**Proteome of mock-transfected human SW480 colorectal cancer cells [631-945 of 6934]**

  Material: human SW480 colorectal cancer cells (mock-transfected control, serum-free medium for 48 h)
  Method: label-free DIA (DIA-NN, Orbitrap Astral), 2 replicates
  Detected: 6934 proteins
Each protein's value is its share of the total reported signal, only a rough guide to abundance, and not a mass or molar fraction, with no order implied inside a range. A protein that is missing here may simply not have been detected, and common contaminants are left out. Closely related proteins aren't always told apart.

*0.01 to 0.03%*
ABCF1 (ATP-binding cassette sub-family F member 1); ABCF2 (ATP-binding cassette sub-family F member 2); ACAD9 (Complex I assembly factor ACAD9, mitochondrial); ACADM (Medium-chain specific acyl-CoA dehydrogenase, mitochondrial); ACAT2 (Acetyl-CoA acetyltransferase, cytosolic); ACO2 (Aconitate hydratase, mitochondrial); ACOT9 (Acyl-coenzyme A thioesterase 9, mitochondrial); ACP1 (Low molecular weight phosphotyrosine protein phosphatase).
ACSL4 (Long-chain-fatty-acid--CoA ligase 4); ACTR1A (Alpha-centractin); ADAR (Double-stranded RNA-specific adenosine deaminase); AFG3L2 (Mitochondrial inner membrane m-AAA protease component AFG3L2); AHCYL1 (S-adenosylhomocysteine hydrolase-like protein 1); AIFM1 (Apoptosis-inducing factor 1, mitochondrial); AIMP2 (Aminoacyl tRNA synthase complex-interacting multifunctional protein 2); AIP (AH receptor-interacting protein).
AK4 (Adenylate kinase 4, mitochondrial); ALDH18A1 (Delta-1-pyrroline-5-carboxylate synthase); ALDH2 (Aldehyde dehydrogenase, mitochondrial); ANLN (Anillin); ANXA4 (Annexin A4); AP2B1 (AP-2 complex subunit beta); AP2M1 (AP-2 complex subunit mu); AP2S1 (AP-2 complex subunit sigma).
API5 (Apoptosis inhibitor 5); ARF5 (ADP-ribosylation factor 5); ARF6 (ADP-ribosylation factor 6); ARHGEF1 (Rho guanine nucleotide exchange factor 1); ARL1 (ADP-ribosylation factor-like protein 1); ARL3 (ADP-ribosylation factor-like protein 3); ARL6IP1 (ADP-ribosylation factor-like protein 6-interacting protein 1); ARPC1B (Actin-related protein 2/3 complex subunit 1B).
ARPC5 (Actin-related protein 2/3 complex subunit 5); ATP5MF (ATP synthase F(0) complex subunit f, mitochondrial); ATP5MG (ATP synthase F(0) complex subunit g, mitochondrial); ATP6V1A (V-type proton ATPase catalytic subunit A); ATP6V1B2 (V-type proton ATPase subunit B, brain isoform); ATP6V1E1 (V-type proton ATPase subunit E 1); BAZ1B (Tyrosine-protein kinase BAZ1B); BCLAF1 (Bcl-2-associated transcription factor 1).
BUD31 (Protein BUD31 homolog); BYSL (Bystin); BZW2 (eIF5-mimic protein 1); CACYBP (Calcyclin-binding protein); CAD (Multifunctional protein CAD); CARS1 (Cysteine--tRNA ligase, cytoplasmic); CASK (Peripheral plasma membrane protein CASK); CAST (Calpastatin).
CCAR2 (Cell cycle and apoptosis regulator protein 2); CD151 (CD151 antigen); CD44 (CD44 antigen); CDC42 (Cell division control protein 42 homolog); CDK1 (Cyclin-dependent kinase 1); CEP290 (Centrosomal protein of 290 kDa); CHD4 (Chromodomain-helicase-DNA-binding protein 4); CHMP2A (Charged multivesicular body protein 2a).
CKB (Creatine kinase B-type); CLIC4 (Chloride intracellular channel protein 4); CMPK1 (UMP-CMP kinase); CNN2 (Calponin-2); CNN3 (Calponin-3); COPE (Coatomer subunit epsilon); COPZ1 (Coatomer subunit zeta-1); CPNE3 (Copine-3).
CPSF6 (Cleavage and polyadenylation specificity factor subunit 6); CPSF7 (Cleavage and polyadenylation specificity factor subunit 7); CPT1A (Carnitine O-palmitoyltransferase 1, liver isoform); CSNK2A1 (Casein kinase II subunit alpha); CSNK2B (Casein kinase II subunit beta); CSRP1 (Cysteine and glycine-rich protein 1); CUL4B (Cullin-4B); CYB5R3 (NADH-cytochrome b5 reductase 3).
CYC1 (Cytochrome c1, heme protein, mitochondrial); DDX18 (ATP-dependent RNA helicase DDX18); DDX46 (Probable ATP-dependent RNA helicase DDX46); DDX47 (Probable ATP-dependent RNA helicase DDX47); DDX6 (Probable ATP-dependent RNA helicase DDX6); DENR (Density-regulated protein); DHCR7 (7-dehydrocholesterol reductase); DHX15 (ATP-dependent RNA helicase DHX15).
DNAJB1 (DnaJ homolog subfamily B member 1); DNAJB6 (DnaJ homolog subfamily B member 6); DNAJC7 (DnaJ homolog subfamily C member 7); DNAJC9 (DnaJ homolog subfamily C member 9); DPM1 (Dolichol-phosphate mannosyltransferase subunit 1); DPP3 (Dipeptidyl peptidase 3); DPYSL2 (Dihydropyrimidinase-related protein 2); DTYMK (Thymidylate kinase).
DUT (Deoxyuridine 5'-triphosphate nucleotidohydrolase, mitochondrial); DYNC1I2 (Cytoplasmic dynein 1 intermediate chain 2); DYNC1LI1 (Cytoplasmic dynein 1 light intermediate chain 1); ECH1 (Delta(3,5)-Delta(2,4)-dienoyl-CoA isomerase, mitochondrial); EFNB1 (Ephrin-B1); EHD4 (EH domain-containing protein 4); EIF1B/EIF1 (Eukaryotic translation initiation factor 1b); EIF3H (Eukaryotic translation initiation factor 3 subunit H).
EIF3L (Eukaryotic translation initiation factor 3 subunit L); EIF3M (Eukaryotic translation initiation factor 3 subunit M); EIF4E (Eukaryotic translation initiation factor 4E); ENSA (Alpha-endosulfine); EPHX1 (Epoxide hydrolase 1); ERP29 (Endoplasmic reticulum resident protein 29); ERP44 (Endoplasmic reticulum resident protein 44); ESYT1 (Extended synaptotagmin-1).
ETHE1 (Persulfide dioxygenase ETHE1, mitochondrial); EXOSC10 (Exosome complex component 10); FAM162A (Protein FAM162A); FAM98B (Protein FAM98B); FARSA (Phenylalanine--tRNA ligase alpha subunit); FARSB (Phenylalanine--tRNA ligase beta subunit); FHL2 (Four and a half LIM domains protein 2); FKBP11 (Peptidyl-prolyl cis-trans isomerase FKBP11).
FKBP1A (Peptidyl-prolyl cis-trans isomerase FKBP1A); FKBP5 (Peptidyl-prolyl cis-trans isomerase FKBP5); FKBPL (FK506-binding protein-like); FTH1 (Ferritin heavy chain); G6PD (Glucose-6-phosphate 1-dehydrogenase); GALE (UDP-glucose 4-epimerase); GCC1 (GRIP and coiled-coil domain-containing protein 1); GET3 (ATPase GET3).
GGH (Gamma-glutamyl hydrolase); GHITM (Growth hormone-inducible transmembrane protein); GLS (Glutaminase kidney isoform, mitochondrial); GNB1 (Guanine nucleotide-binding protein G(I)/G(S)/G(T) subunit beta-1); GORASP2 (Golgi reassembly-stacking protein 2); GPRC5A (Retinoic acid-induced protein 3); GRHPR (Glyoxylate reductase/hydroxypyruvate reductase); GSS (Glutathione synthetase).
H1-10 (Histone H1.10); HARS1 (Histidine--tRNA ligase, cytoplasmic); HCFC1 (Host cell factor 1); HDAC1 (Histone deacetylase 1); HDLBP (Vigilin); HEXB (Beta-hexosaminidase subunit beta); HK1 (Hexokinase-1); HLA-B (HLA class I histocompatibility antigen, B alpha chain).
HNRNPA0 (Heterogeneous nuclear ribonucleoprotein A0); HNRNPH3 (Heterogeneous nuclear ribonucleoprotein H3); HSPBP1 (Hsp70-binding protein 1); IARS1 (Isoleucine--tRNA ligase, cytoplasmic); IGF2BP1 (Insulin-like growth factor 2 mRNA-binding protein 1); IGF2BP2 (Insulin-like growth factor 2 mRNA-binding protein 2); ILF2 (Interleukin enhancer-binding factor 2); KEAP1 (Kelch-like ECH-associated protein 1).
LANCL1 (Glutathione S-transferase LANCL1); LIMS1 (LIM and senescent cell antigen-like-containing domain protein 1); LIN7C (Protein lin-7 homolog C); LMNB2 (Lamin-B2); LONP1 (Lon protease homolog, mitochondrial); LUC7L2 (Putative RNA-binding protein Luc7-like 2); MACF1 (Microtubule-actin cross-linking factor 1, isoforms 1/2/3/4/5); MACROD1 (ADP-ribose glycohydrolase MACROD1).
MAGOH/MAGOHB (Protein mago nashi homolog); MAP4 (Microtubule-associated protein 4); MAPK1 (Mitogen-activated protein kinase 1); MARS1 (Methionine--tRNA ligase, cytoplasmic); MAT2B (Methionine adenosyltransferase 2 subunit beta); METAP2 (Methionine aminopeptidase 2); MRTO4 (mRNA turnover protein 4 homolog); MSH2 (DNA mismatch repair protein Msh2).
MSH6 (DNA mismatch repair protein Msh6); MYH14 (Myosin-14); NAA15 (N-alpha-acetyltransferase 15, NatA auxiliary subunit); NAA50 (N-alpha-acetyltransferase 50); NARS1 (Asparagine--tRNA ligase, cytoplasmic); NCBP1 (Nuclear cap-binding protein subunit 1); NDUFA10 (NADH dehydrogenase [ubiquinone] 1 alpha subcomplex subunit 10, mitochondrial); NEDD8 (Ubiquitin-like protein NEDD8).
NHP2 (H/ACA ribonucleoprotein complex subunit 2); NIBAN2 (Protein Niban 2); NOP10 (H/ACA ribonucleoprotein complex subunit 3); NOP58 (Nucleolar protein 58); NPC2 (NPC intracellular cholesterol transporter 2); NPEPPS (Puromycin-sensitive aminopeptidase); NSFL1C (NSFL1 cofactor p47); NSUN2 (RNA cytosine C(5)-methyltransferase NSUN2).
NUDT21 (Cleavage and polyadenylation specificity factor subunit 5); NUP155 (Nuclear pore complex protein Nup155); NUP93 (Nuclear pore complex protein Nup93); OGDH (2-oxoglutarate dehydrogenase complex component E1); OSBPL3 (Oxysterol-binding protein-related protein 3); PAFAH1B1 (Platelet-activating factor acetylhydrolase IB subunit beta); PAFAH1B3 (Platelet-activating factor acetylhydrolase IB subunit alpha1); PAK2 (Serine/threonine-protein kinase PAK 2).
PAM16 (Mitochondrial import inner membrane translocase subunit TIM16); PCBD1 (Pterin-4-alpha-carbinolamine dehydratase); PDHA1 (Pyruvate dehydrogenase E1 component subunit alpha, somatic form, mitochondrial); PDHB (Pyruvate dehydrogenase E1 component subunit beta, mitochondrial); PDLIM4 (PDZ and LIM domain protein 4); PFDN2 (Prefoldin subunit 2); PHF5A (PHD finger-like domain-containing protein 5A); PHF6 (PHD finger protein 6).
PIK3C3 (Phosphatidylinositol 3-kinase catalytic subunit type 3); PIN4 (Peptidyl-prolyl cis-trans isomerase NIMA-interacting 4); PITPNA (Phosphatidylinositol transfer protein alpha isoform); PNPT1 (Polyribonucleotide nucleotidyltransferase 1, mitochondrial); PPAT (Amidophosphoribosyltransferase); PPFIBP1 (Liprin-beta-1); PPM1G (Protein phosphatase 1G); PPP1R2 (Protein phosphatase inhibitor 2).
PPP2R2A (Serine/threonine-protein phosphatase 2A 55 kDa regulatory subunit B alpha isoform); PQBP1 (Polyglutamine-binding protein 1); PRKAR2A (cAMP-dependent protein kinase type II-alpha regulatory subunit); PRPF31 (U4/U6 small nuclear ribonucleoprotein Prp31); PRPS1 (Ribose-phosphate pyrophosphokinase 1); PSMB5 (Proteasome subunit beta type-5); PSMB6 (Proteasome subunit beta type-6); PSMC6 (26S proteasome regulatory subunit 10B).
PSMD12 (26S proteasome non-ATPase regulatory subunit 12); PSMD4 (26S proteasome non-ATPase regulatory subunit 4); PSMD5 (26S proteasome non-ATPase regulatory subunit 5); PSMG2 (Proteasome assembly chaperone 2); PTPN1 (Tyrosine-protein phosphatase non-receptor type 1); PTTG1IP (Pituitary tumor-transforming gene 1 protein-interacting protein); PUS7 (Pseudouridylate synthase 7 homolog); PYGL (Glycogen phosphorylase, liver form).
QARS1 (Glutamine--tRNA ligase); QDPR (Dihydropteridine reductase); RABL3 (Rab-like protein 3); RAE1 (mRNA export factor RAE1); RAI14 (Ankycorbin); RALB (Ras-related protein Ral-B); RBBP4 (Histone-binding protein RBBP4); RBM12 (RNA-binding protein 12).
RBM14 (RNA-binding protein 14); RBM4 (RNA-binding protein 4); REXO2 (Oligoribonuclease, mitochondrial); RFC2 (Replication factor C subunit 2); RFC4 (Replication factor C subunit 4); RFC5 (Replication factor C subunit 5); RHEB (GTP-binding protein Rheb); RIPK1 (Receptor-interacting serine/threonine-protein kinase 1).
RNMT (mRNA cap guanine-N(7) methyltransferase); RNPS1 (RNA-binding protein with serine-rich domain 1); RPA2 (Replication protein A 32 kDa subunit); RPL18A (Large ribosomal subunit protein eL20); RPL32 (Large ribosomal subunit protein eL32); RPL35A (Large ribosomal subunit protein eL33); RPL36AL (Ribosomal protein eL42-like); RPS15 (Small ribosomal subunit protein uS19).
RPS21 (Small ribosomal subunit protein eS21); RRM1 (Ribonucleoside-diphosphate reductase large subunit); RRP12 (RRP12-like protein); RTN4 (Reticulon-4); SCP2 (Sterol carrier protein 2); SCRIB (Protein scribble homolog); SCRN1 (Secernin-1); SDCBP (Syntenin-1).
SDHA (Succinate dehydrogenase [ubiquinone] flavoprotein subunit, mitochondrial); SDHB (Succinate dehydrogenase [ubiquinone] iron-sulfur subunit, mitochondrial); SEC11A (Signal peptidase complex catalytic subunit SEC11A); SEC61A1 (Protein transport protein Sec61 subunit alpha isoform 1); SEPTIN7 (Septin-7); SF3A1 (Splicing factor 3A subunit 1); SF3A3 (Splicing factor 3A subunit 3); SF3B3 (Splicing factor 3B subunit 3).
SF3B6 (Splicing factor 3B subunit 6); SH2D4A (SH2 domain-containing protein 4A); SHC1 (SHC-transforming protein 1); SKIC2 (Superkiller complex protein 2); SLC16A3 (Monocarboxylate transporter 4); SLC25A22 (Mitochondrial glutamate carrier 1); SLC25A24 (Mitochondrial adenyl nucleotide antiporter SLC25A24); SNRNP200 (U5 small nuclear ribonucleoprotein 200 kDa helicase).
SNRPB2 (U2 small nuclear ribonucleoprotein B''); SNRPC (U1 small nuclear ribonucleoprotein C); SNRPD1 (Small nuclear ribonucleoprotein Sm D1); SNX3 (Sorting nexin-3); SPAG9 (C-Jun-amino-terminal kinase-interacting protein 4); SPTAN1 (Spectrin alpha chain, non-erythrocytic 1); SRPRB (Signal recognition particle receptor subunit beta); SSR4 (Translocon-associated protein subunit delta).
STK24 (Serine/threonine-protein kinase 24); STRAP (Serine-threonine kinase receptor-associated protein); STRBP (Spermatid perinuclear RNA-binding protein); SUCLG2 (Succinate--CoA ligase [GDP-forming] subunit beta, mitochondrial); SUGT1 (Protein SGT1 homolog); SUMO1 (Small ubiquitin-related modifier 1); SYNE1 (Nesprin-1); SYPL1 (Synaptophysin-like protein 1).
TARDBP (TAR DNA-binding protein 43); TBC1D4 (TBC1 domain family member 4); TBCB (Tubulin-folding cofactor B); TBL1XR1 (F-box-like/WD repeat-containing protein TBL1XR1); TBL2 (Transducin beta-like protein 2); TCEA1 (Transcription elongation factor A protein 1); THOP1 (Thimet oligopeptidase); THYN1 (Thymocyte nuclear protein 1).
TIAL1 (Nucleolysin TIAR); TLN1 (Talin-1); TMX1 (Thioredoxin-related transmembrane protein 1); TNPO1 (Transportin-1); TOMM34 (Mitochondrial import receptor subunit TOM34); TPR (Nucleoprotein TPR); TRIM25 (E3 ubiquitin/ISG15 ligase TRIM25); TRMT10C (tRNA methyltransferase 10 homolog C).
TSN (Translin); TSR1 (Pre-rRNA-processing protein TSR1 homolog); TTLL12 (Tubulin--tyrosine ligase-like protein 12); TXNL1 (Thioredoxin-like protein 1); TXNRD1 (Thioredoxin reductase 1, cytoplasmic); UBE2K (Ubiquitin-conjugating enzyme E2 K); UBE2N (Ubiquitin-conjugating enzyme E2 N); UGDH (UDP-glucose 6-dehydrogenase).
UGP2 (UTP--glucose-1-phosphate uridylyltransferase); UPP1 (Uridine phosphorylase 1); UQCRC1 (Cytochrome b-c1 complex subunit 1, mitochondrial); UQCRC2 (Cytochrome b-c1 complex subunit 2, mitochondrial); USP5 (Ubiquitin carboxyl-terminal hydrolase 5); VBP1 (Prefoldin subunit 3); VDAC3 (Non-selective voltage-gated ion channel VDAC3); WARS1 (Tryptophan--tRNA ligase, cytoplasmic).
WDR77 (Methylosome protein WDR77); XRN2 (5'-3' exoribonuclease 2); YKT6 (Synaptobrevin homolog YKT6).